# Plasmodium falciparum PF3D7_0525000 (Zinc finger protein, putative)

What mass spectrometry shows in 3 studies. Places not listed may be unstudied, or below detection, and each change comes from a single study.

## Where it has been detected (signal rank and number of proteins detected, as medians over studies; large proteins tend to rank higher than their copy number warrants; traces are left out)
- cultured cells: no. 1400 of 3500 (1 study)
- gametocytes: no. 3100 of 4700 (1 study)
- asexual blood stage (Plasmodium falciparum with Homo sapiens): no. 3500 of 5900 (1 study)

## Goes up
- Plasmodium falciparum parasites in cultured human red blood cells, whole cell lysate | GID2 knockout vs wild type | 3.3-fold (n=5)